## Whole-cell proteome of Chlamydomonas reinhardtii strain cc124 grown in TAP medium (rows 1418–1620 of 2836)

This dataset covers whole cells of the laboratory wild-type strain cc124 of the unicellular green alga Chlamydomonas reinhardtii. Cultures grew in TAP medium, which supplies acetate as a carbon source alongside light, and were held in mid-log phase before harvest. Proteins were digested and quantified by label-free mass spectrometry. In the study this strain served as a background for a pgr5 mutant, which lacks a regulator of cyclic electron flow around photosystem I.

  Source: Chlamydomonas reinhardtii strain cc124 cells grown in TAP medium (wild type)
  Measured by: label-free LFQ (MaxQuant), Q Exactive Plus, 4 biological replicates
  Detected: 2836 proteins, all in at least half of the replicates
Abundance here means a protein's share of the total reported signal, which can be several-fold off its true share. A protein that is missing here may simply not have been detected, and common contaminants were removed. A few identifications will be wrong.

| Gene name | Description | Share (ppm) | Found in |
| --- | --- | --- | --- |
| TSU1 | Thiosulfate sulfurtransferase___(1 of 1) K01011 - thiosulfate/3-mercaptopyruvate sulfurtransferase (TST, MPST, sseA) | 46 | 4/4 |
| PYK3 | Pyruvate kinase___(1 of 2) PTHR11817//PTHR11817:SF3 - PYRUVATE KINASE // PYRUVATE KINASE | 46 | 4/4 |
| NUOP3 | NADH:ubiquinone oxidoreductase 22 kDa subunit | 46 | 4/4 |
| CHLRE_09g398993v5 | 4-hydroxyphenylpyruvate dioxygenase___(1 of 1) K00457 - 4-hydroxyphenylpyruvate dioxygenase (HPD, hppD) | 46 | 4/4 |
| CAG1 | Gamma carbonic anhydrase___(1 of 1) PTHR13061//PTHR13061:SF7 - DYNACTIN SUBUNIT P25 // SUBFAMILY NOT NAMED | 45 | 4/4 |
| rps12 | Small ribosomal subunit protein uS12c | 45 | 2/4 |
| CHLRE_16g657350v5 | (1 of 4) PTHR24343//PTHR24343:SF167 - SERINE/THREONINE KINASE // SUBFAMILY NOT NAMED | 45 | 4/4 |
| CHLRE_06g261700v5 | (1 of 1) K14815 - mRNA turnover protein 4 (MRT4) | 45 | 4/4 |
| PAN3 | Pantothenate synthetase___(1 of 1) 6.3.2.1 - Pantoate--beta-alanine ligase (AMP-forming) / Pantothenate synthetase | 45 | 4/4 |
| CHLRE_04g221400v5 | //unknown protein// | 45 | 4/4 |
| CHLRE_06g273500v5 | Apyrase ortholog___(1 of 1) K14641 - apyrase (APY1_2) | 45 | 4/4 |
| COPZ1 | Zeta subunit of COP-I complex___(1 of 1) PTHR11043//PTHR11043:SF0 - ZETA-COAT PROTEIN // COATOMER SUBUNIT ZETA-RELATED | 45 | 4/4 |
| CHLRE_03g193700v5 | (1 of 1) PTHR10992//PTHR10992:SF749 - ALPHA/BETA HYDROLASE FOLD-CONTAINING PROTEIN // SUBFAMILY NOT NAMED | 45 | 4/4 |
| CHLRE_06g301850v5 | Uncharacterized protein | 45 | 2/4 |
| CHLRE_04g221550v5 | FAD-dependent oxidoreductase___(1 of 3) 5.5.1.19 - Lycopene beta-cyclase | 45 | 4/4 |
| ALD1 | Aldehyde dehydrogenase___(1 of 1) 1.2.1.88 - L-glutamate gamma-semialdehyde dehydrogenase / Pyrroline-5-carboxylate dehydrogenase | 45 | 4/4 |
| PBB1 | 20S proteasome beta subunit B, type beta 2___(1 of 1) K02739 - 20S proteasome subunit beta 2 (PSMB7) | 44 | 3/4 |
| CHLRE_12g548000v5 | (1 of 1) K14550 - U3 small nucleolar RNA-associated protein 10 (UTP10, HEATR1) | 44 | 4/4 |
| CHLRE_02g105650v5 | //unknown protein// | 44 | 3/4 |
| UROD3 | Uroporphyrinogen decarboxylase___(1 of 1) PTHR21091//PTHR21091:SF100 - METHYLTETRAHYDROFOLATE:HOMOCYSTEINE METHYLTRANSFERASE RELATED // SUBFAMILY NOT NAMED | 44 | 4/4 |
| FAP160 | Diphosphoinositol Pentakisphosphate Kinase___(1 of 2) 2.7.4.24 - Diphosphoinositol-pentakisphosphate kinase / PP-IP(5) kinase | 44 | 4/4 |
| CPLD24 | conserved expressed protein, perhaps chloroplast targetted | 44 | 4/4 |
| CHLRE_12g503650v5 | S-adenosyl-L-methionine-dependent methyltransferase___(1 of 1) PTHR10108//PTHR10108:SF894 - METHYLTRANSFERASE // SUBFAMILY NOT NAMED | 44 | 3/4 |
| WHI | Whirly domain protein___(1 of 1) PTHR31745//PTHR31745:SF1 - FAMILY NOT NAMED // SINGLE-STRANDED DNA-BINDING PROTEIN WHY2, MITOCHONDRIAL | 44 | 4/4 |
| CHLRE_09g386756v5 | (1 of 13) PF05050 - Methyltransferase FkbM domain (Methyltransf_21) | 44 | 4/4 |
| TIM44 | Mitochondrial inner membrane translocase subunit___(1 of 1) K17804 - mitochondrial import inner membrane translocase subunit TIM44 (TIM44) | 44 | 4/4 |
| CHLRE_02g141550v5 | (1 of 1) PTHR23327//PTHR23327:SF12 - RING FINGER PROTEIN 127 // ATP-DEPENDENT PROTEASE LA DOMAIN-CONTAINING PROTEIN | 44 | 4/4 |
| HPAT3 | Hydroxyproline O-arabinosyl transferase 3 | 44 | 4/4 |
| MEC1 | 2-C-methyl-D-erythritol 2,4-cyclodiphosphate synthase___(1 of 1) 4.6.1.12 - 2-C-methyl-D-erythritol 2,4-cyclodiphosphate synthase / MECDP-synthase | 44 | 4/4 |
| PTC1 | Low-affinity phosphate transporter___(1 of 1) K14430 - phosphate transporter (PHO87_91) | 44 | 4/4 |
| FTSH3 | FtsH-like ATPase/metalloprotease___(1 of 1) K08956 - AFG3 family protein | 44 | 4/4 |
| CHLRE_02g101950v5 | tRNA (uracil-5)-methyltransferase___(1 of 1) K15332 - tRNA (uracil-5-)-methyltransferase | 44 | 4/4 |
| PFD1 | Prefoldin molecular chaperone, subunit 3___(1 of 1) PTHR12409 - PREFOLDIN SUBUNIT 3 | 44 | 4/4 |
| TRPA1 | Tryptophan synthetase alpha subunit___(1 of 1) 4.1.2.8//4.2.1.20 - Indole-3-glycerol-phosphate lyase / TSA // Tryptophan synthase / Tryptophan synthetase | 44 | 4/4 |
| CHLRE_03g161750v5 | lunapark domain protein involved in vesicle localization | 44 | 4/4 |
| SUI1B | Translation initiation factor SUI1 family protein___(1 of 1) PTHR12789 - DENSITY-REGULATED PROTEIN HOMOLOG | 44 | 4/4 |
| PHC43 | Pherophorin-chlamydomonas homolog 43___(1 of 70) PF12499 - Pherophorin (DUF3707) | 44 | 4/4 |
| CHLRE_13g607000v5 | Xaa-His dipeptidase___(1 of 1) PTHR11014//PTHR11014:SF54 - PEPTIDASE M20 FAMILY MEMBER // CYTOSOL NON-SPECIFIC DIPEPTIDASE | 43 | 3/4 |
| CHLRE_10g439550v5 | (1 of 3) PTHR23354 - NUCLEOLAR PROTEIN 7/ESTROGEN RECEPTOR COACTIVATOR-RELATED | 43 | 4/4 |
| CHLRE_14g633550v5 | Sterol carrier/transfer protein___(1 of 1) 2.3.1.176 - Propanoyl-CoA C-acyltransferase / Sterol carrier protein-X | 43 | 3/4 |
| CHLRE_07g340050v5 | (1 of 1) K14537 - nuclear GTP-binding protein (NUG2, GNL2) | 43 | 4/4 |
| CHLRE_07g340150v5 | (1 of 1) PF09991 - Predicted membrane protein (DUF2232) (DUF2232) | 43 | 3/4 |
| PTOX2 | Plastid terminal oxidase___(1 of 2) K17893 - ubiquinol oxidase (AOX1, AOX2) | 43 | 4/4 |
| COX1 | Cytochrome c oxidase subunit 1 | 43 | 4/4 |
| CGL38 | Conserved in the Green Lineage | 43 | 4/4 |
| REF1 | RNA Export Factor___(1 of 1) K12881 - THO complex subunit 4 (THOC4, ALY) | 43 | 4/4 |
| RPN9 | 26S proteasome regulatory subunit___(1 of 1) K03039 - 26S proteasome regulatory subunit N9 (PSMD13, RPN9) | 43 | 4/4 |
| CHLRE_03g144647v5 | //unknown protein// | 43 | 3/4 |
| CHLRE_06g255400v5 | (1 of 1) K12857 - Prp8 binding protein (SNRNP40, PRP8BP) | 43 | 4/4 |
| CHLRE_10g421300v5 | //unknown protein// | 43 | 4/4 |
| CHLRE_02g086600v5 | (1 of 8) PF12680 - SnoaL-like domain (SnoaL_2) | 43 | 4/4 |
| CHLRE_05g244800v5 | Protein with predicted nucleoside-diphosphate-sugar epimerase activity___(1 of 1) PTHR13194:SF19 - NAD(P)-BINDING ROSSMANN-FOLD SUPERFAMILY PROTEIN | 43 | 4/4 |
| MCM4 | Minichromosome maintenance protein___(1 of 1) K02212 - DNA replication licensing factor MCM4 (MCM4, CDC54) | 43 | 4/4 |
| PKHD1 | Similar to Fibrocystin___(1 of 1) PTHR11915//PTHR11915:SF310 - SPECTRIN/FILAMIN RELATED CYTOSKELETAL PROTEIN // PICKLED EGGS, ISOFORM A | 42 | 4/4 |
| CHLRE_02g076300v5 | Uroporphyrinogen decarboxylase | 42 | 4/4 |
| ISG2 | Hydroxyproline-rich cell wall protein___(1 of 5) PTHR16631:SF9 - GLUCAN 1,3-BETA-GLUCOSIDASE | 42 | 4/4 |
| FAP67 | Flagellar Associated Protein 67___(1 of 4) K00940 - nucleoside-diphosphate kinase (ndk, NME) | 42 | 4/4 |
| GRX2 | Glutaredoxin, CPYC type___(1 of 2) K03676 - glutaredoxin 3 (grxC, GLRX, GLRX2) | 42 | 4/4 |
| CHLRE_12g484700v5 | //unknown protein// | 42 | 4/4 |
| CHLRE_11g467755v5 | Extended short-chain dehydrogenase___(1 of 3) PTHR15020//PTHR15020:SF11 - FLAVIN REDUCTASE-RELATED // UPF0659 PROTEIN YMR090W | 42 | 4/4 |
| CHLRE_11g468350v5 | (1 of 1) K00486 - kynurenine 3-monooxygenase (KMO) | 42 | 4/4 |
| MYG1 | MYG1/GAMM1-like protein___(1 of 1) PTHR11215//PTHR11215:SF1 - METAL DEPENDENT HYDROLASE - RELATED // UPF0160 PROTEIN MYG1, MITOCHONDRIAL | 42 | 4/4 |
| CHLRE_11g469150v5 | //unknown protein// | 42 | 4/4 |
| FAS2 | Fasciclin-like protein___(1 of 10) PTHR10900 - PERIOSTIN-RELATED | 42 | 4/4 |
| PHC59 | Pherophorin-chlamydomonas homolog 59___(1 of 70) PF12499 - Pherophorin (DUF3707) | 42 | 4/4 |
| CHLRE_02g086887v5 | (1 of 1) K14297 - nuclear pore complex protein Nup98-Nup96 (NUP98, ADAR2, NUP116) | 42 | 4/4 |
| CCS5 | Thioredoxin-like protein similar to Arabidopsis HCF164___(1 of 1) PTHR10438:SF272 - THIOREDOXIN-LIKE PROTEIN HCF164, CHLOROPLASTIC | 41 | 4/4 |
| CHLRE_13g602450v5 | //unknown protein// | 41 | 4/4 |
| TRXx | Thioredoxin x, chloroplastic___(1 of 1) PTHR10438//PTHR10438:SF270 - THIOREDOXIN // THIOREDOXIN X, CHLOROPLASTIC | 41 | 4/4 |
| PRPL27 | Chloroplast ribosomal protein L27___(1 of 2) K02899 - large subunit ribosomal protein L27 (RP-L27, MRPL27, rpmA) | 41 | 3/4 |
| CHLRE_17g706800v5 | (1 of 1) PTHR11080//PTHR11080:SF34 - PYRAZINAMIDASE/NICOTINAMIDASE // SUBFAMILY NOT NAMED | 41 | 3/4 |
| NIC7 | Quinolinate synthetase A___(1 of 1) 2.5.1.72 - Quinolinate synthase / Quinolinate synthetase | 41 | 4/4 |
| CHLRE_13g578100v5 | (1 of 1) K14310 - nuclear pore complex protein Nup205 (NUP205, NUP192) | 41 | 4/4 |
| CHLRE_04g217933v5 | //unknown protein// | 41 | 4/4 |
| CHLRE_10g461900v5 | Aldo/keto reductase___(1 of 2) PTHR11732:SF255 - ARYL-ALCOHOL DEHYDROGENASE YPL088W-RELATED | 41 | 4/4 |
| HEL12 | DEAD box ATP-dependent RNA helicase___(1 of 1) PTHR24031:SF330 - DEAD-BOX ATP-DEPENDENT RNA HELICASE 7 | 41 | 4/4 |
| rpoC1A | DNA-directed RNA polymerase subunit beta' N-terminal section | 41 | 4/4 |
| CHLRE_15g641000v5 | (1 of 1) KOG0864 - Ran-binding protein RANBP1 and related RanBD domain proteins | 41 | 4/4 |
| KIN13-1 | Kinesin motor protein___(1 of 1) K10393 - kinesin family member 2/24 (KIF2_24, MCAK) | 41 | 4/4 |
| CHLRE_15g638400v5 | //unknown protein// | 41 | 4/4 |
| CHLRE_09g389912v5 | (1 of 1) K14018 - phospholipase A-2-activating protein (PLAA, DOA1, UFD3) | 41 | 4/4 |
| TEF29 | Uncharacterized protein | 40 | 4/4 |
| CSE19 | Uncharacterized protein | 40 | 4/4 |
| TRXO | Thioredoxin o___(1 of 1) PTHR10438:SF275 - THIOREDOXIN O1, MITOCHONDRIAL-RELATED | 40 | 3/4 |
| CHLRE_02g087150v5 | //unknown protein// | 40 | 4/4 |
| AGG3 | Aggregation 3___(1 of 4) K03809 - NAD(P)H dehydrogenase (quinone) (wrbA) | 40 | 3/4 |
| CHLRE_01g029450v5 | (1 of 1) PTHR13711//PTHR13711:SF201 - SWI/SNF-RELATED CHROMATIN BINDING PROTEIN // NON-HISTONE PROTEIN 10 | 40 | 4/4 |
| CHLRE_01g007774v5 | (1 of 18) KOG4172 - Predicted E3 ubiquitin ligase | 40 | 4/4 |
| NUO10 | NADH:ubiquinone oxidoreductase subunit 10___(1 of 1) K03940 - NADH dehydrogenase (ubiquinone) Fe-S protein 7 (NDUFS7) | 40 | 4/4 |
| PFD2 | Prefoldin molecular chaperone, subunit 2___(1 of 1) K09549 - prefoldin subunit 2 (PFDN2) | 40 | 4/4 |
| INFB |  | 40 | 4/4 |
| CHLRE_16g682750v5 | //unknown protein// | 40 | 4/4 |
| SMP3 | Small nuclear ribonucleoprotein SmE___(1 of 1) K11097 - small nuclear ribonucleoprotein E (SNRPE, SME) | 40 | 3/4 |
| NUO21 | NADH:ubiquinone oxidoreductase 13 kDa subunit___(1 of 1) PF10785 - NADH-ubiquinone oxidoreductase complex I, 21 kDa subunit (NADH-u_ox-rdase) | 40 | 3/4 |
| PKD2 | Polycystin-2___(1 of 2) PTHR10877//PTHR10877:SF135 - POLYCYSTIN-RELATED // SUBFAMILY NOT NAMED | 40 | 4/4 |
| SNE16 | NAD dependent epimerase/dehydratase___(1 of 1) PTHR10366//PTHR10366:SF267 - NAD DEPENDENT EPIMERASE/DEHYDRATASE // PROTEIN F13D11.4 | 39 | 4/4 |
| TSY1 | Tyrosyl-tRNA synthetase___(1 of 1) PTHR11766:SF0 - TYROSINE--TRNA LIGASE, MITOCHONDRIAL | 39 | 4/4 |
| CHLRE_17g710100v5 | (1 of 1) K14863 - ribosome biogenesis protein YTM1 (YTM1, WDR12) | 39 | 3/4 |
| GLK1 | Glucokinase___(1 of 1) 2.7.1.2 - Glucokinase / Glucose kinase | 39 | 4/4 |
| CHLRE_12g537641v5 | (1 of 1) K13519 - lysophospholipid acyltransferase (LPT1, ALE1) | 39 | 4/4 |
| CHLRE_06g278236v5 | Putative ubiquinone / menaquinone biosynthesis methyltransferase___(1 of 1) PTHR10108//PTHR10108:SF871 - METHYLTRANSFERASE // METHYLTRANSFERASE | 39 | 4/4 |
| TIF3 | Predicted translation initiation factor 3___(1 of 1) K02520 - translation initiation factor IF-3 (infC, MTIF3) | 39 | 4/4 |
| ALD2 | Aldehyde dehydrogenase___(1 of 1) PTHR11699//PTHR11699:SF25 - ALDEHYDE DEHYDROGENASE-RELATED // ALDEHYDE DEHYDROGENASE-LIKE PROTEIN YHR039C-RELATED | 39 | 4/4 |
| CHLRE_07g336750v5 | //unknown protein// | 39 | 4/4 |
| CHLRE_06g297750v5 | SF3A3 splicing factor 3a, subunit 3___(1 of 1) K12827 - splicing factor 3A subunit 3 (SF3A3, SAP61, PRP9) | 39 | 4/4 |
| SAT3 | Possible serine acetyltransferase or galactoside O-acetyltransferase___(1 of 1) 2.3.1.79 - Maltose O-acetyltransferase | 39 | 4/4 |
| CHLRE_12g534250v5 | //unknown protein// | 39 | 4/4 |
| CHLRE_03g182950v5 | (1 of 1) K12820 - pre-mRNA-splicing factor ATP-dependent RNA helicase DHX15/PRP43 (DHX15, PRP43) | 39 | 4/4 |
| PDE19 | 3,5-cyclic-nucleotide phosphodiesterase___(1 of 15) 3.1.4.53 - 3,5-cyclic-AMP phosphodiesterase / cAMP-specific phosphodiesterase | 39 | 4/4 |
| CHLRE_14g627488v5 | (1 of 1) K02434 - aspartyl-tRNA(Asn)/glutamyl-tRNA(Gln) amidotransferase subunit B (gatB, PET112) | 39 | 4/4 |
| CHLRE_12g553100v5 | (1 of 1) PTHR15598 - AUTOANTIGEN RCD8 | 39 | 4/4 |
| CHLRE_02g084750v5 | (1 of 1) PTHR24012//PTHR24012:SF497 - FAMILY NOT NAMED // TRNA SELENOCYSTEINE 1-ASSOCIATED PROTEIN 1 | 38 | 4/4 |
| CHLRE_03g213313v5 | (1 of 2) K00059 - 3-oxoacyl- (fabG) | 38 | 4/4 |
| SPP1B | Signal peptide peptidase___(1 of 1) PF00574//PF01343 | 38 | 3/4 |
| CHLRE_16g671950v5 | //unknown protein// | 38 | 4/4 |
| SEC13 | COP-II coat subunit___(1 of 1) K14004 - protein transport protein SEC13 (SEC13) | 38 | 3/4 |
| CHLRE_06g267350v5 | (1 of 1) PTHR12737//PTHR12737:SF21 - DIMETHYLARGININE DIMETHYLAMINOHYDROLASE // SUBFAMILY NOT NAMED | 38 | 4/4 |
| CHLRE_02g095077v5 | (1 of 2) PF00571//PF04134 - CBS domain (CBS) // Protein of unknown function, DUF393 (DUF393) | 38 | 4/4 |
| CHLRE_12g521750v5 | (1 of 2) PF08801 - Nup133 N terminal like (Nucleoporin_N) | 38 | 4/4 |
| MCM3 | Minichromosome maintenance protein___(1 of 1) K02541 - DNA replication licensing factor MCM3 (MCM3) | 38 | 4/4 |
| PRX6 | Peroxiredoxin Q___(1 of 2) K03564 - peroxiredoxin Q/BCP (BCP, PRXQ, DOT5) | 38 | 4/4 |
| TOR1 | Target of rapamycin___(1 of 1) K07203 - FKBP12-rapamycin complex-associated protein (FRAP) | 38 | 4/4 |
| COA1 | Pantothenate kinase___(1 of 1) 2.7.1.33 - Pantothenate kinase / Pantothenic acid kinase | 38 | 4/4 |
| CGLD8 | Conserved protein, arabidopsis homolog is related to arabidopsis cyclin delta-3 | 38 | 4/4 |
| TBA1 | Translation factor for chloroplast psbA mRNA___(1 of 1) K00207 - dihydropyrimidine dehydrogenase (NADP+) (DPYD) | 38 | 4/4 |
| SAC3 | Sulfur acclimation protein 3___(1 of 1) PTHR24343//PTHR24343:SF207 - SERINE/THREONINE KINASE // SERINE/THREONINE-PROTEIN KINASE SRK2C | 38 | 4/4 |
| CHLRE_12g551900v5 | Uncharacterized protein | 38 | 4/4 |
| CHLRE_10g439600v5 | (1 of 1) PTHR11649:SF62 - PROTEIN SEY1 HOMOLOG | 38 | 4/4 |
| CPLD61 | Conserved in the Plant Lineage and Diatoms___(1 of 3) PF13599 | 38 | 4/4 |
| PRP20 | Putative Utp21 subunit of U3 snoRNP___(1 of 1) K14554 - U3 small nucleolar RNA-associated protein 21 (UTP21, WDR36) | 38 | 4/4 |
| CHLRE_05g234651v5 | (1 of 2) PTHR11122:SF12 - ALDOSE 1-EPIMERASE FAMILY PROTEIN | 37 | 4/4 |
| CHLRE_12g513600v5 | (1 of 1) K12795 - suppressor of G2 allele of SKP1 (SUGT1, SGT1) | 37 | 4/4 |
| CHLRE_06g264050v5 | Ysc84 actin-binding domain-containing protein | 37 | 4/4 |
| CHLRE_12g549350v5 | //unknown protein// | 37 | 4/4 |
| CEP6 | Cysteine endopeptidase___(1 of 1) PTHR12411//PTHR12411:SF332 - CYSTEINE PROTEASE FAMILY C1-RELATED // SUBFAMILY NOT NAMED | 37 | 4/4 |
| HDA16 | Histone deacetylase___(1 of 1) K11644 - paired amphipathic helix protein Sin3a (SIN3A) | 37 | 4/4 |
| SYK1 | putative tRNA synthetase class II (D, K and N) family protein___(1 of 1) PTHR22594:SF4 - LYSINE--TRNA LIGASE-RELATED | 37 | 4/4 |
| CHLRE_06g278167v5 | (1 of 1) PTHR21037//PTHR21037:SF2 - SIMILAR TO MITOCHONDRIAL RIBOSOMAL PROTEIN L14 // MCG15614 | 37 | 4/4 |
| CHLRE_02g111800v5 | //unknown protein// | 37 | 4/4 |
| CHLRE_11g474950v5 | //unknown protein// | 37 | 3/4 |
| CHLRE_11g478100v5 | (1 of 8) PF12680 - SnoaL-like domain (SnoaL_2) | 37 | 4/4 |
| PSY1 | Phytoene synthase___(1 of 1) K02291 - phytoene synthase (crtB) | 37 | 4/4 |
| RPN10 | 26S proteasome regulatory subunit___(1 of 1) K03029 - 26S proteasome regulatory subunit N10 (PSMD4, RPN10) | 37 | 4/4 |
| CHLRE_03g206450v5 | //unknown protein// | 37 | 4/4 |
| CHLRE_16g662702v5 | (1 of 2) K14411 - RNA-binding protein Musashi (MSI) | 36 | 4/4 |
| CHLRE_07g329650v5 | (1 of 1) PTHR23004 - DOUBLECORTIN DOMAIN CONTAINING 2 | 36 | 4/4 |
| PUL1 | pullulanase-type starch debranching enzyme___(1 of 1) 3.2.1.142//3.2.1.41 - Limit dextrinase / R-enzyme // Pullulanase / Pullulan 6-glucanohydrolase | 36 | 4/4 |
| CHLRE_17g704850v5 | (1 of 1) K00759 - adenine phosphoribosyltransferase (APRT, apt) | 36 | 4/4 |
| CHLRE_14g626500v5 | (1 of 15) PTHR22844 - F-BOX AND WD40 DOMAIN PROTEIN | 36 | 4/4 |
| CHLRE_12g486550v5 | //unknown protein// | 36 | 4/4 |
| CHLRE_17g742450v5 | Similar to Glutathione S-Transferase___(1 of 6) K00799 - glutathione S-transferase (GST, gst) | 36 | 4/4 |
| CHLRE_09g391652v5 | (1 of 1) K14833 - nucleolar complex protein 2 (NOC2) | 36 | 4/4 |
| CHLRE_09g407600v5 | Conserved TenA familiy member___(1 of 1) PTHR20858//PTHR20858:SF18 - PHOSPHOMETHYLPYRIMIDINE KINASE // PROTEIN PET18 | 36 | 4/4 |
| CHLRE_01g034950v5 | (1 of 1) K06184 - ATP-binding cassette, subfamily F, member 1 (ABCF1) | 36 | 4/4 |
| BSD1 | 3-beta hydroxysteroid dehydrogenase___(1 of 2) K07748 - sterol-4alpha-carboxylate 3-dehydrogenase (decarboxylating) (E1.1.1.170, NSDHL, ERG26) | 36 | 4/4 |
| PIK1 | Phosphatidylinositol 4-kinase___(1 of 1) PTHR10048//PTHR10048:SF15 - PHOSPHATIDYLINOSITOL KINASE // PHOSPHATIDYLINOSITOL 4-KINASE ALPHA-LIKE PROTEIN P2-RELATED | 36 | 4/4 |
| TDR1 | Tropine dehydrogenase/reductase___(1 of 1) 1.1.1.206 - Tropinone reductase I / Tropinone reductase | 36 | 2/4 |
| CHLRE_15g640250v5 | (1 of 1) K07562 - nonsense-mediated mRNA decay protein 3 (NMD3) | 36 | 4/4 |
| CHLRE_17g720450v5 | (1 of 36) PTHR18937 - STRUCTURAL MAINTENANCE OF CHROMOSOMES SMC FAMILY MEMBER | 36 | 4/4 |
| CHLRE_12g508050v5 | ARID domain-containing protein | 36 | 4/4 |
| HXK1 | Hexokinase___(1 of 1) K00844 - hexokinase (HK) | 36 | 4/4 |
| NUOB18 | NADH:ubiquinone oxidoreductase 10 kDa subunit___(1 of 1) K03963 - NADH dehydrogenase (ubiquinone) 1 beta subcomplex subunit 7 (NDUFB7) | 36 | 4/4 |
| SUI1A | Translation initiation protein___(1 of 1) K03113 - translation initiation factor 1 (EIF1, SUI1) | 36 | 4/4 |
| CHLRE_06g292000v5 | (1 of 1) PTHR13856 - VHS DOMAIN CONTAINING PROTEIN FAMILY | 36 | 4/4 |
| CHLRE_14g608800v5 | Short-chain dehydrogenase/reductase___(1 of 1) 1.1.1.294 - Chlorophyll(ide) b reductase / Chlorophyll b reductase | 36 | 3/4 |
| AP1G1 | Gamma1-Adaptin___(1 of 1) K12391 - AP-1 complex subunit gamma-1 (AP1G1) | 35 | 4/4 |
| SRP72 | Subunit of the Signal Recognition Particle___(1 of 1) K03108 - signal recognition particle subunit SRP72 (SRP72) | 35 | 4/4 |
| CHLRE_06g302750v5 | (1 of 1) K13137 - serine-threonine kinase receptor-associated protein (STRAP, UNRIP) | 35 | 4/4 |
| CHLRE_17g726050v5 | Similar to Ubiquitin-Specific Protease___(1 of 1) K11843 - ubiquitin carboxyl-terminal hydrolase 14 | 35 | 4/4 |
| NUOB10 | NADH:ubiquinone oxidoreductase 17.8 kDa subunit | 35 | 3/4 |
| CHLRE_16g688550v5 | Uncharacterized protein | 35 | 4/4 |
| CHLRE_12g527550v5 | //unknown protein// | 35 | 4/4 |
| CHLRE_12g518900v5 | Aldo/keto reductase___(1 of 4) 1.1.1.65 - Pyridoxine 4-dehydrogenase / Pyridoxine dehydrogenase | 35 | 4/4 |
| CHLRE_01g023787v5 | (1 of 3) PTHR19211:SF15 - ATP-BINDING CASSETTE SUB-FAMILY F MEMBER 2 | 35 | 4/4 |
| CEP2 | Cysteine endopeptidase___(1 of 2) 3.4.22.14 - Actinidain / Actinidin | 35 | 4/4 |
| CHLRE_01g024350v5 | (1 of 2) PTHR10766//PTHR10766:SF49 - TRANSMEMBRANE 9 SUPERFAMILY PROTEIN // SUBFAMILY NOT NAMED | 35 | 4/4 |
| CFAP20 | Cilia- and flagella-associated protein 20 | 35 | 4/4 |
| CHLRE_14g613350v5 | (1 of 1) K14016 - ubiquitin fusion degradation protein 1 (UFD1) | 35 | 2/4 |
| NUOB14 | NADH:ubiquinone oxidoreductase B14 subunit___(1 of 1) K03950 - NADH dehydrogenase (ubiquinone) 1 alpha subcomplex subunit 6 (NDUFA6) | 35 | 4/4 |
| CSK7 | Casein kinase II-related Ser/Thr kinase___(1 of 3) K03097 - casein kinase II subunit alpha (CSNK2A) | 35 | 4/4 |
| GRX1 | Glutaredoxin, CPYC type___(1 of 2) K03676 - glutaredoxin 3 (grxC, GLRX, GLRX2) | 35 | 4/4 |
| CHLRE_06g292500v5 | Uncharacterized protein | 35 | 3/4 |
| CHLRE_03g151650v5 | S-adenosyl-L-methionine-dependent methyltransferase___(1 of 15) PTHR14614 - HEPATOCELLULAR CARCINOMA-ASSOCIATED ANTIGEN | 35 | 4/4 |
| HLM1 | Histone-lysine N-methyltransferase___(1 of 1) K12200 - programmed cell death 6-interacting protein (PDCD6IP, ALIX, RIM20) | 35 | 4/4 |
| CGL21 | Conserved in the Green Lineage | 35 | 4/4 |
| SRP54L | Similar to Chloroplast SRP54___(1 of 1) PTHR11564:SF7 - SIGNAL RECOGNITION PARTICLE 54 KDA PROTEIN, CHLOROPLASTIC | 35 | 4/4 |
| CHLRE_01g018850v5 | Exonuclease-Endonuclease-Phosphatase superfamily protein___(1 of 4) K12603 - CCR4-NOT transcription complex subunit 6 (CNOT6, CCR4) | 34 | 3/4 |
| SRS6 | Serine/arginine-rich pre-mRNA splicing factor___(1 of 2) K12900 - FUS-interacting serine-arginine-rich protein 1 (FUSIP1) | 34 | 4/4 |
| CHLRE_11g468356v5 | (1 of 1) K09291 - nucleoprotein TPR (TPR, MLP1, MLP2) | 34 | 4/4 |
| DEG1 | Deg protease___(1 of 3) PTHR22939:SF81 - PROTEASE DO-LIKE 1, CHLOROPLASTIC | 34 | 4/4 |
| NUOA8 | ubiquinol-cytochrome c oxidoreductase chaperone___(1 of 1) K03952 - NADH dehydrogenase (ubiquinone) 1 alpha subcomplex subunit 8 (NDUFA8) | 34 | 2/4 |
| TGD2 | trigalactosyldiacylglycerol 2___(1 of 2) PF02470 - MlaD protein (MlaD) | 34 | 4/4 |
| CHLRE_01g020950v5 | (1 of 1) K14852 - regulator of ribosome biosynthesis (RRS1) | 34 | 4/4 |
| CHLRE_13g579950v5 | (1 of 1) PTHR12760 - TETRATRICOPEPTIDE REPEAT PROTEIN | 34 | 4/4 |
| CHLRE_14g630400v5 | (1 of 1) 1.1.1.316 - L-galactose 1-dehydrogenase / L-galDH | 34 | 4/4 |
| NUOP1 | NADH:ubiquinone oxidoreductase 10 kDa subunit | 34 | 4/4 |
| CHLRE_12g508850v5 | Glutathione S-transferase___(1 of 1) PTHR11260//PTHR11260:SF225 - GLUTATHIONE S-TRANSFERASE, GST, SUPERFAMILY, GST DOMAIN CONTAINING // SUBFAMILY NOT NAMED | 34 | 4/4 |
| HLM25 | Histone-lysine N-methyltransferase___(1 of 21) PTHR12197 - SET AND MYND DOMAIN CONTAINING | 34 | 4/4 |
| PHC25 | Pherophorin-chlamydomonas homolog 25___(1 of 70) PF12499 - Pherophorin (DUF3707) | 34 | 4/4 |
| CHLRE_06g300750v5 | (1 of 1) K12874 - intron-binding protein aquarius (AQR) | 34 | 4/4 |
| CHLRE_12g541600v5 | //unknown protein// | 34 | 4/4 |
| GLYK1 | Glycerate kinase___(1 of 1) 2.7.1.31 - Glycerate 3-kinase | 34 | 3/4 |
| CHLRE_10g440400v5 | //unknown protein// | 34 | 4/4 |